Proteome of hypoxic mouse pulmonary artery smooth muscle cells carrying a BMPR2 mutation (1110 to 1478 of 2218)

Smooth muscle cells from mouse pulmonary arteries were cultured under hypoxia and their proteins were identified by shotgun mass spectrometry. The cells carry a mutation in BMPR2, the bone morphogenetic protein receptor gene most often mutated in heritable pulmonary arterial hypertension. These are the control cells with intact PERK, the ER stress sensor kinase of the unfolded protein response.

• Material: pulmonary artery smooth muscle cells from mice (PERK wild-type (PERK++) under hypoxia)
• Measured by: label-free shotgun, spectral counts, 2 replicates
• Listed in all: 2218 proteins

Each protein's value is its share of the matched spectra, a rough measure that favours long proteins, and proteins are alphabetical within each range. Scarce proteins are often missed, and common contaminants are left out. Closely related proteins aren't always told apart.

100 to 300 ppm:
• Abcf2, ATP-binding cassette sub-family F member 2 [Q99LE6]
• Acbd3, Golgi resident protein GCP60 [Q8BMP6]
• Aco1, Cytoplasmic aconitate hydratase [P28271]
• Acsf2, Medium-chain acyl-CoA ligase ACSF2, mitochondrial [Q8VCW8]
• Acsl3, Fatty acid CoA ligase Acsl3 [Q9CZW4]
• Adgre5, Adhesion G protein-coupled receptor E5 [Q9Z0M6]
• Aebp1, Adipocyte enhancer-binding protein 1 [Q640N1]
• Afg3l2, Mitochondrial inner membrane m-AAA protease component AFG3L2 [Q8JZQ2]
• Aga, N(4)-(beta-N-acetylglucosaminyl)-L-asparaginase [Q64191]
• Agpat1, 1-acyl-sn-glycerol-3-phosphate acyltransferase alpha [O35083]
• Aimp2, Aminoacyl tRNA synthase complex-interacting multifunctional protein 2 [Q8R010]
• Ak3, GTP:AMP phosphotransferase AK3, mitochondrial [Q9WTP7]
• Akap12, A-kinase anchor protein 12 [Q9WTQ5]
• Akr1b10, aldose reductase [Q8BIV6]
• Alb, Albumin [P07724]
• Aldh9a1, 4-trimethylaminobutyraldehyde dehydrogenase [Q9JLJ2]
• Alg2, Alpha-1,3/1,6-mannosyltransferase ALG2 [Q9DBE8]
• Ampd3, AMP deaminase 3 [O08739]
• Ano6, Anoctamin-6 [Q6P9J9]
• Ap3d1, AP-3 complex subunit delta-1 [O54774]
• Apex1, DNA repair nuclease/redox regulator APEX1 [P28352]
• Apool, MICOS complex subunit Mic27 [Q78IK4]
• Arln, Sarcoplasmic/endoplasmic reticulum calcium ATPase regulator ARLN [Q99M08]
• Arpc3, Actin-related protein 2/3 complex subunit 3 [Q9JM76]
• Arpc5, Actin-related protein 2/3 complex subunit 5 [Q9CPW4]
• Atad3a, ATPase family AAA domain-containing protein 3A [Q925I1]
• Atp13a1, Endoplasmic reticulum transmembrane helix translocase [Q9EPE9]
• Atp5f1d, ATP synthase F(1) complex subunit delta, mitochondrial [Q9D3D9]
• Atp5f1e, ATP synthase F(1) complex subunit epsilon, mitochondrial [P56382]
• Atp5me, ATP synthase F(0) complex subunit e, mitochondrial [Q06185]
• Atp5mg, ATP synthase F(0) complex subunit g, mitochondrial [Q9CPQ8]
• Bclaf1, Bcl-2-associated transcription factor 1 [Q8K019]
• Bmper, BMP-binding endothelial regulator protein [Q8CJ69]
• Bphl, Serine hydrolase BPHL [Q8R164]
• Bub3, Mitotic checkpoint protein BUB3 [Q9WVA3]
• C1qbp, Complement component 1 Q subcomponent-binding protein, mitochondrial [O35658]
• Cand1, Cullin-associated NEDD8-dissociated protein 1 [Q6ZQ38]
• Cast, Calpastatin [P51125]
• Cav1, Caveolin-1 [P49817]
• Cbr1, Carbonyl reductase [NADPH] 1 [P48758]
• Cbx3, Chromobox protein homolog 3 [P23198]
• Cd9, CD9 antigen [P40240]
• Cdc37, Hsp90 co-chaperone Cdc37 [Q61081]
• Cdc42bpb, Serine/threonine-protein kinase MRCK beta [Q7TT50]
• Cdh1, Cadherin-1 [P09803]
• Cdh11, Cadherin-11 [P55288]
• Cds2, Phosphatidate cytidylyltransferase 2 [Q99L43]
• Cfl2, Cofilin-2 [P45591]
• Chd4, Chromodomain-helicase-DNA-binding protein 4 [Q6PDQ2]
• Chtop, Chromatin target of PRMT1 protein [Q9CY57]
• Cisd1, CDGSH iron-sulfur domain-containing protein 1 [Q91WS0]
• Clpp, ATP-dependent Clp protease proteolytic subunit, mitochondrial [O88696]
• Cops4, COP9 signalosome complex subunit 4 [O88544]
• Cotl1, Coactosin-like protein [Q9CQI6]
• Crk, Adapter molecule crk [Q64010]
• Csnk2a1, Casein kinase II subunit alpha [Q60737]
• Csnk2b, Casein kinase II subunit beta [P67871]
• Ctsh, Pro-cathepsin H [P49935]
• Ctss, Cathepsin S [O70370]
• Ctsz, Cathepsin Z [Q9WUU7]
• Cyp51a1, Lanosterol 14-alpha demethylase [Q8K0C4]
• Dag1, Dystroglycan 1 [Q62165]
• Dazap1, DAZ-associated protein 1 [Q9JII5]
• Dbnl, Drebrin-like protein [Q62418]
• Dctn1, Dynactin subunit 1 [O08788]
• Ddr2, Discoidin domain-containing receptor 2 [Q62371]
• Ddx21, Nucleolar RNA helicase 2 [Q9JIK5]
• Dhx15, ATP-dependent RNA helicase DHX15 [O35286]
• Dnajc13, DnaJ heat shock protein family (Hsp40) member C13 [D4AFX7]
• Dpep1, Dipeptidase 1 [P31428]
• Dynll2, Dynein light chain 2, cytoplasmic [Q9D0M5]
• Eif2s2, Eukaryotic translation initiation factor 2 subunit 2 [Q99L45]
• Eif3e, Eukaryotic translation initiation factor 3 subunit E [P60229]
• Eif3h, Eukaryotic translation initiation factor 3 subunit H [Q91WK2]
• Eif4b, Eukaryotic translation initiation factor 4B [Q8BGD9]
• Eif4e, Eukaryotic translation initiation factor 4E [P63073]
• Eif4h, Eukaryotic translation initiation factor 4H [Q9WUK2]
• Eif5, Eukaryotic translation initiation factor 5 [P59325]
• Eif5b, Eukaryotic translation initiation factor 5B [Q05D44]
• Elob, Elongin-B [P62869]
• Eloc, Elongin-C [P83940]
• Emb, Embigin [P21995]
• Emc1, ER membrane protein complex subunit 1 [Q8C7X2]
• Emc8, ER membrane protein complex subunit 8 [O70378]
• Ergic1, Endoplasmic reticulum-Golgi intermediate compartment protein 1 [Q9DC16]
• Esyt2, Extended synaptotagmin-2 [Q3TZZ7]
• F11r, Junctional adhesion molecule A [O88792]
• Fgf2, Fibroblast growth factor 2 [P15655]
• Fkbp11, Peptidyl-prolyl cis-trans isomerase FKBP11 [Q9D1M7]
• Fkbp2, Peptidyl-prolyl cis-trans isomerase FKBP2 [P45878]
• Fkbp3, Peptidyl-prolyl cis-trans isomerase FKBP3 [Q62446]
• Gcat, 2-amino-3-ketobutyrate coenzyme A ligase, mitochondrial [O88986]
• Gclc, Glutamate--cysteine ligase catalytic subunit [P97494]
• Gcsh, Glycine cleavage system H protein, mitochondrial [Q91WK5]
• Ggcx, Vitamin K-dependent gamma-carboxylase [Q9QYC7]
• Glipr2, Golgi-associated plant pathogenesis-related protein 1 [Q9CYL5]
• Glrx5, Glutaredoxin-related protein 5, mitochondrial [Q80Y14]
• Gmfb, Glia maturation factor beta [Q9CQI3]
• Gng12, Guanine nucleotide-binding protein G(I)/G(S)/G(O) subunit gamma-12 [Q9DAS9]
• Golga2, Golgin subfamily A member 2 [Q921M4]
• Golga5, Golgin subfamily A member 5 [Q9QYE6]
• Golim4, Golgi integral membrane protein 4 [Q8BXA1]
• Gosr1, Golgi SNAP receptor complex member 1 [O88630]
• Got1, Aspartate aminotransferase, cytoplasmic [P05201]
• Gusb, Beta-glucuronidase [P12265]
• H1-1, Histone H1.1 [P43275]
• Hccs, Holocytochrome c-type synthase [P53702]
• Hdac2, Histone deacetylase 2 [P70288]
• Heg1, Protein HEG homolog 1 [E9Q7X6]
• Hm13, Signal peptide peptidase [Q9D8V0]
• Hras, GTPase HRas [Q61411]
• Hsd17b7, 3-keto-steroid reductase/17-beta-hydroxysteroid dehydrogenase 7 [O88736]
• Idh3g, Isocitrate dehydrogenase [NAD] subunit gamma 1, mitochondrial [P70404]
• Igfbp5, Insulin-like growth factor-binding protein 5 [Q07079]
• Il4r, Interleukin-4 receptor subunit alpha [P16382]
• Ilf2, Interleukin enhancer-binding factor 2 [Q9CXY6]
• Impdh2, Inosine-5'-monophosphate dehydrogenase 2 [P24547]
• Inf2, Inverted formin-2 [Q0GNC1]
• Kank2, KN motif and ankyrin repeat domain-containing protein 2 [Q8BX02]
• Kct2, Keratinocyte-associated transmembrane protein 2 [Q8K201]
• Khdrbs1, KH domain-containing, RNA-binding, signal transduction-associated protein 1 [Q60749]
• Kpna2, Importin subunit alpha-1 [P52293]
• Lmbrd1, Lysosomal cobalamin transport escort protein LMBD1 [Q8K0B2]
• Lmf2, Lipase maturation factor 2 [Q8C3X8]
• Lta4h, Leukotriene A-4 hydrolase [P24527]
• Mapk1, Mitogen-activated protein kinase 1 [P63085]
• Mapk3, Mitogen-activated protein kinase 3 [Q63844]
• Marcks, Myristoylated alanine-rich C-kinase substrate [P26645]
• Mccc2, Methylcrotonoyl-CoA carboxylase beta chain, mitochondrial [Q3ULD5]
• Mecr, Enoyl-[acyl-carrier-protein] reductase, mitochondrial [Q9DCS3]
• Mgp, Matrix Gla protein [P19788]
• Mia3, Transport and Golgi organization protein 1 homolog [Q8BI84]
• Mpc2, Mitochondrial pyruvate carrier 2 [Q9D023]
• Mtap, S-methyl-5'-thioadenosine phosphorylase [Q9CQ65]
• Mtpn, Myotrophin [P62774]
• Mxra8, Matrix remodeling-associated protein 8 [Q9DBV4]
• Mybbp1a, Myb-binding protein 1A [Q7TPV4]
• Mylk, Myosin light chain kinase, smooth muscle [Q6PDN3]
• Naglu, Alpha-N-acetylglucosaminidase [O88325]
• Nampt, Nicotinamide phosphoribosyltransferase [Q99KQ4]
• Napg, Gamma-soluble NSF attachment protein [Q9CWZ7]
• Naxe, NAD(P)H-hydrate epimerase [Q8K4Z3]
• Nbr1, Next to BRCA1 gene 1 protein [P97432]
• Nckap1, Nck-associated protein 1 [P28660]
• Ncstn, Nicastrin [P57716]
• Ndrg2, Protein NDRG2 [Q9QYG0]
• Ndufa4, Cytochrome c oxidase subunit NDUFA4 [Q62425]
• Ndufa7, NADH dehydrogenase [ubiquinone] 1 alpha subcomplex subunit 7 [Q9Z1P6]
• Ndufb9, NADH dehydrogenase [ubiquinone] 1 beta subcomplex subunit 9 [Q9CQJ8]
• Ndufs3, NADH dehydrogenase [ubiquinone] iron-sulfur protein 3, mitochondrial [Q9DCT2]
• Ndufv2, NADH dehydrogenase [ubiquinone] flavoprotein 2, mitochondrial [Q9D6J6]
• Nherf1, Na(+)/H(+) exchange regulatory cofactor NHE-RF1 [P70441]
• Nme1, Nucleoside diphosphate kinase A [P15532]
• Notch2, Neurogenic locus notch homolog protein 2 [O35516]
• Nqo1, NAD(P)H dehydrogenase [quinone] 1 [Q64669]
• Nrp1, Neuropilin-1 [P97333]
• Ociad1, OCIA domain-containing protein 1 [Q9CRD0]
• Ostf1, Osteoclast-stimulating factor 1 [Q62422]
• Pafah1b2, Platelet-activating factor acetylhydrolase IB subunit alpha2 [Q61206]
• Paics, Bifunctional phosphoribosylaminoimidazole carboxylase/phosphoribosylaminoimidazole succinocarboxamide synthetase [Q9DCL9]
• Palld, Palladin [Q9ET54]
• Park7, Parkinson disease protein 7 homolog [Q99LX0]
• Pccb, Propionyl-CoA carboxylase beta chain, mitochondrial [Q99MN9]
• Pdcd6, Programmed cell death protein 6 [P12815]
• Pdk3, [Pyruvate dehydrogenase (acetyl-transferring)] kinase isozyme 3, mitochondrial [Q922H2]
• Pdlim1, PDZ and LIM domain protein 1 [O70400]
• Pgls, 6-phosphogluconolactonase [Q9CQ60]
• Pip4p1, Type 1 phosphatidylinositol 4,5-bisphosphate 4-phosphatase [Q3TWL2]
• Pip4p2, Type 2 phosphatidylinositol 4,5-bisphosphate 4-phosphatase [Q9CZX7]
• Pkd2, Polycystin-2 [O35245]
• Plbd2, Putative phospholipase B-like 2 [Q3TCN2]
• Plin3, Perilipin-3 [Q9DBG5]
• Plscr1, Phospholipid scramblase 1 [Q9JJ00]
• Ppa1, Inorganic pyrophosphatase [Q9D819]
• Ppp1cb, Serine/threonine-protein phosphatase PP1-beta catalytic subunit [P62141]
• Ppp2r2a, Serine/threonine-protein phosphatase 2A 55 kDa regulatory subunit B alpha isoform [Q6P1F6]
• Prep, Prolyl endopeptidase [Q9QUR6]
• Prkaca, cAMP-dependent protein kinase catalytic subunit alpha [P05132]
• Psat1, Phosphoserine aminotransferase [Q99K85]
• Psma4, Proteasome subunit alpha type-4 [Q9R1P0]
• Psma5, Proteasome subunit alpha type-5 [Q9Z2U1]
• Psmd4, 26S proteasome non-ATPase regulatory subunit 4 [O35226]
• Psmd6, 26S proteasome non-ATPase regulatory subunit 6 [Q99JI4]
• Ptges3, Prostaglandin E synthase 3 [Q9R0Q7]
• Ptgr1, Prostaglandin reductase 1 [Q91YR9]
• Ptma, Prothymosin alpha [P26350]
• Ptprc, Receptor-type tyrosine-protein phosphatase C [P06800]
• Ptrh2, Peptidyl-tRNA hydrolase 2, mitochondrial [Q8R2Y8]
• Pttg1ip, Pituitary tumor-transforming gene 1 protein-interacting protein [Q8R143]
• Puf60, Poly(U)-binding-splicing factor PUF60 [Q3UEB3]
• Pvr, Tumor-associated glycoprotein E4 [Q60977]
• Pygb, Glycogen phosphorylase, brain form [Q8CI94]
• Pygl, Glycogen phosphorylase, liver form [Q9ET01]
• Rab12, Ras-related protein Rab-12 [P35283]
• Rab5a, Ras-related protein Rab-5A [Q9CQD1]
• Rab8b, Ras-related protein Rab-8B [P61028]
• Raly, RNA-binding protein Raly [Q64012]
• Rap2a, Ras-related protein Rap-2a [Q80ZJ1]
• Rbbp4, Histone-binding protein RBBP4 [Q60972]
• Rbm39, RNA-binding protein 39 [Q8VH51]
• Rdh11, Retinol dehydrogenase 11 [Q9QYF1]
• Rdx, Radixin [P26043]
• Rexo2, Oligoribonuclease, mitochondrial [Q9D8S4]
• Rftn1, Raftlin [Q6A0D4]
• Rheb, GTP-binding protein Rheb [Q921J2]
• Rhob, Rho-related GTP-binding protein RhoB [P62746]
• Rhoc, Rho-related GTP-binding protein RhoC [Q62159]
• Ripk3, Receptor-interacting serine/threonine-protein kinase 3 [Q9QZL0]
• Rnf13, E3 ubiquitin-protein ligase RNF13 [O54965]
• Rpl31, Large ribosomal subunit protein eL31 [P62900]
• Rpl39, Large ribosomal subunit protein eL39 [P62892]
• Rsu1, Ras suppressor protein 1 [Q01730]
• Samm50, Sorting and assembly machinery component 50 homolog [Q8BGH2]
• Sarnp, SAP domain-containing ribonucleoprotein [Q9D1J3]
• Scamp2, Secretory carrier-associated membrane protein 2 [Q9ERN0]
• Scpep1, Retinoid-inducible serine carboxypeptidase [Q920A5]
• Sec61b, Protein transport protein Sec61 subunit beta [Q9CQS8]
• Sec61g, Protein transport protein Sec61 subunit gamma [P60060]
• Sec63, Translocation protein SEC63 homolog [Q8VHE0]
• Serping1, Plasma protease C1 inhibitor [P97290]
• Sf3a3, Splicing factor 3A subunit 3 [Q9D554]
• Sfn, 14-3-3 protein sigma [O70456]
• Sh3bgrl3, SH3 domain-binding glutamic acid-rich-like protein 3 [Q91VW3]
• Shc1, SHC-transforming protein 1 [P98083]
• Slc16a1, Monocarboxylate transporter 1 [P53986]
• Slc25a13, Electrogenic aspartate/glutamate antiporter SLC25A13, mitochondrial [Q9QXX4]
• Slc27a4, Long-chain fatty acid transport protein 4 [Q91VE0]
• Slc39a7, Zinc transporter SLC39A7 [Q31125]
• Slc5a3, Sodium/myo-inositol cotransporter [Q9JKZ2]
• Sltm, SAFB-like transcription modulator [Q8CH25]
• Smarcc2, SWI/SNF complex subunit SMARCC2 [Q6PDG5]
• Snrpc, U1 small nuclear ribonucleoprotein C [Q62241]
• Snrpe, Small nuclear ribonucleoprotein E [P62305]
• Snrpf, Small nuclear ribonucleoprotein F [P62307]
• Snu13, NHP2-like protein 1 [Q9D0T1]
• Snx3, Sorting nexin-3 [O70492]
• Sod3, Extracellular superoxide dismutase [Cu-Zn] [O09164]
• Spry2, Protein sprouty homolog 2 [Q9QXV8]
• Sptlc1, Serine palmitoyltransferase 1 [O35704]
• Sri, Sorcin [Q6P069]
• Srp54, Signal recognition particle subunit SRP54 [P14576]
• Srp68, Signal recognition particle subunit SRP68 [Q8BMA6]
• Ssb, Lupus La protein homolog [P32067]
• Ssbp1, Single-stranded DNA-binding protein, mitochondrial [Q9CYR0]
• Sting1, Stimulator of interferon genes protein [Q3TBT3]
• Stk24, Serine/threonine-protein kinase 24 [Q99KH8]
• Stx4, Syntaxin-4 [P70452]
• Stxbp1, Syntaxin-binding protein 1 [O08599]
• Sun2, SUN domain-containing protein 2 [Q8BJS4]
• Synpo, Synaptopodin [Q8CC35]
• Tacc1, Transforming acidic coiled-coil-containing protein 1 [Q6Y685]
• Tapbp, Tapasin [Q9R233]
• Tex264, Testis-expressed protein 264 homolog [E9Q137]
• Tf, Serotransferrin [Q921I1]
• Timm50, Mitochondrial import inner membrane translocase subunit TIM50 [Q9D880]
• Tjp1, Tight junction protein 1 [P39447]
• Tjp2, Tight junction protein 2 [Q9Z0U1]
• Tm9sf2, Transmembrane 9 superfamily member 2 [P58021]
• Tmed4, Transmembrane emp24 domain-containing protein 4 [Q8R1V4]
• Tmem176a, Transmembrane protein 176A [Q9DCS1]
• Tmem30a, Cell cycle control protein 50A [Q8VEK0]
• Tmsb10, Thymosin beta-10 [Q6ZWY8]
• Tmx1, Thioredoxin-related transmembrane protein 1 [Q8VBT0]
• Tns1, Tensin-1 [E9Q0S6]
• Tomm22, Mitochondrial import receptor subunit TOM22 homolog [Q9CPQ3]
• Tspan7, Tetraspanin-7 [Q62283]
• Tst, Thiosulfate sulfurtransferase [P52196]
• Twf1, Twinfilin-1 [Q91YR1]
• Txn, Thioredoxin [P10639]
• U2af2, Splicing factor U2AF 65 kDa subunit [P26369]
• Ube2n, Ubiquitin-conjugating enzyme E2 N [P61089]
• Ube2v1, Ubiquitin-conjugating enzyme E2 variant 1 [Q9CZY3]
• Ubqln2, Ubiquilin-2 [Q9QZM0]
• Ubxn4, UBX domain-containing protein 4 [Q8VCH8]
• Ugcg, Ceramide glucosyltransferase [O88693]
• Uqcrh, Cytochrome b-c1 complex subunit 6, mitochondrial [P99028]
• Utrn, Utrophin [E9Q6R7]
• Vamp7, Vesicle-associated membrane protein 7 [P70280]
• Vcan, Versican core protein [Q62059]
• Vti1b, Vesicle transport through interaction with t-SNAREs homolog 1B [O88384]
• Wars1, Tryptophan--tRNA ligase, cytoplasmic [P32921]
• Xpnpep1, Xaa-Pro aminopeptidase 1 [Q6P1B1]
• Yars1, Tyrosine--tRNA ligase, cytoplasmic [Q91WQ3]

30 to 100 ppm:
• Abi1, Abl interactor 1 [Q8CBW3]
• Antxr1, Anthrax toxin receptor 1 [Q9CZ52]
• Ap1b1, AP-1 complex subunit beta-1 [O35643]
• Atxn10, Ataxin-10 [P28658]
• Bnip3, BCL2/adenovirus E1B 19 kDa protein-interacting protein 3 [O55003]
• C3, Complement C3 [P01027]
• Cars1, Cysteine--tRNA ligase, cytoplasmic [Q9ER72]
• Clec2d, C-type lectin domain family 2 member D [Q91V08]
• Clec7a, C-type lectin domain family 7 member A [Q6QLQ4]
• Cops3, COP9 signalosome complex subunit 3 [O88543]
• Cr1l, Complement component receptor 1-like protein [Q64735]
• Csf1, Macrophage colony-stimulating factor 1 [P07141]
• Cst3, Cystatin-C [P21460]
• Cyba, Cytochrome b-245 light chain [Q61462]
• Ddx3y, ATP-dependent RNA helicase DDX3Y [Q62095]
• Dhcr24, Delta(24)-sterol reductase [Q8VCH6]
• Ece1, Endothelin-converting enzyme 1 [Q4PZA2]
• Ephb4, Ephrin type-B receptor 4 [P54761]
• Erlec1, Endoplasmic reticulum lectin 1 [Q8VEH8]
• Fads1, Acyl-CoA (8-3)-desaturase [Q920L1]
• Fkbp4, Peptidyl-prolyl cis-trans isomerase FKBP4 [P30416]
• Fkbp7, Peptidyl-prolyl cis-trans isomerase FKBP7 [O54998]
• Fstl1, Follistatin-related protein 1 [Q62356]
• G3bp2, Ras GTPase-activating protein-binding protein 2 [P97379]
• Gabarap, Gamma-aminobutyric acid receptor-associated protein [Q9DCD6]
• Golt1b, Vesicle transport protein GOT1B [Q9CR60]
• Gorasp2, Golgi reassembly-stacking protein 2 [Q99JX3]
• Hint1, Adenosine 5'-monophosphoramidase HINT1 [P70349]
• Hint2, Adenosine 5'-monophosphoramidase HINT2 [Q9D0S9]
• Hspb8, Heat shock protein beta-8 [Q9JK92]
• Htra1, Serine protease HTRA1 [Q9R118]
• Ilf3, Interleukin enhancer-binding factor 3 [Q9Z1X4]
• Itga3, Integrin alpha-3 [Q62470]
• Kdsr, 3-ketodihydrosphingosine reductase [Q6GV12]
• Lamtor3, Ragulator complex protein LAMTOR3 [O88653]
• Ldhb, L-lactate dehydrogenase B chain [P16125]
• Lmo7, LIM domain only 7 [A0AAQ4VMW3]
• Lrrfip1, Leucine-rich repeat flightless-interacting protein 1 [Q3UZ39]
• Mpst, 3-mercaptopyruvate sulfurtransferase [Q99J99]
• Mrps27, Small ribosomal subunit protein mS27 [Q8BK72]
• Myef2, Myelin expression factor 2 [Q8C854]
• Ncoa4, Nuclear receptor coactivator 4 [Q5U4H9]
• Ndufb4, NADH dehydrogenase [ubiquinone] 1 beta subcomplex subunit 4 [Q9CQC7]
• Ndufb5, NADH dehydrogenase [ubiquinone] 1 beta subcomplex subunit 5, mitochondrial [Q9CQH3]
• Ndufb7, NADH dehydrogenase [ubiquinone] 1 beta subcomplex subunit 7 [Q9CR61]
• Nectin2, Nectin-2 [P32507]
• Nploc4, Nuclear protein localization protein 4 homolog [P60670]
• Nup35, Nucleoporin NUP35 [Q8R4R6]
• Ogdhl, 2-oxoglutarate dehydrogenase-like, mitochondrial [E9Q7L0]
• Opa1, Dynamin-like GTPase OPA1, mitochondrial [P58281]
• Osbpl8, Oxysterol-binding protein-related protein 8 [B9EJ86]
• P2rx4, P2X purinoceptor 4 [Q9JJX6]
• Pea15, Astrocytic phosphoprotein PEA-15 [Q62048]
• Plxna1, Plexin-A1 [P70206]
• Pmpca, Mitochondrial-processing peptidase subunit alpha [Q9DC61]
• Poglut1, Protein O-glucosyltransferase 1 [Q8BYB9]
• Preb, Guanine nucleotide-exchange factor SEC12 [Q9WUQ2]
• Prkaa1, 5'-AMP-activated protein kinase catalytic subunit alpha-1 [Q5EG47]
• Prkar2a, cAMP-dependent protein kinase type II-alpha regulatory subunit [P12367]
• Prnp, Major prion protein [P04925]
• Prps1, Ribose-phosphate pyrophosphokinase 1 [Q9D7G0]
• Rab31, Ras-related protein Rab-31 [Q921E2]
• Ralb, Ras-related protein Ral-B [Q9JIW9]
• Rap2b, Ras-related protein Rap-2b [P61226]
• Rer1, Protein RER1 [Q9CQU3]
• Rtn4rl2, Reticulon-4 receptor-like 2 [Q7M6Z0]
• S100a13, Protein S100-A13 [P97352]
• Scd2, Stearoyl-CoA desaturase 2 [P13011]
• Sdf2, Stromal cell-derived factor 2 [Q9DCT5]
• Sec11a, Signal peptidase complex catalytic subunit SEC11A [Q9R0P6]
• Sgta, Small glutamine-rich tetratricopeptide repeat-containing protein alpha [Q8BJU0]
• Slc7a6, Y+L amino acid transporter 2 [Q8BGK6]
• Snrpa, U1 small nuclear ribonucleoprotein A [Q62189]
• Snx6, Sorting nexin-6 [Q6P8X1]
• Src, Proto-oncogene tyrosine-protein kinase Src [P05480]
• Srpra, Signal recognition particle receptor subunit alpha [Q9DBG7]
• Srrt, Serrate RNA effector molecule homolog [Q99MR6]
• Stub1, E3 ubiquitin-protein ligase CHIP [Q9WUD1]
• Stx5, Syntaxin-5 [Q8K1E0]
• Stx6, Syntaxin-6 [Q9JKK1]
• Timm44, Mitochondrial import inner membrane translocase subunit TIM44 [O35857]
• Tollip, Toll-interacting protein [Q9QZ06]
• Tra2a, Transformer-2 protein homolog alpha [Q6PFR5]
• Vps13c, Intermembrane lipid transfer protein VPS13C [Q8BX70]
• Vps4b, Vacuolar protein sorting-associated protein 4B [P46467]
• Znf326, DBIRD complex subunit ZNF326 [O88291]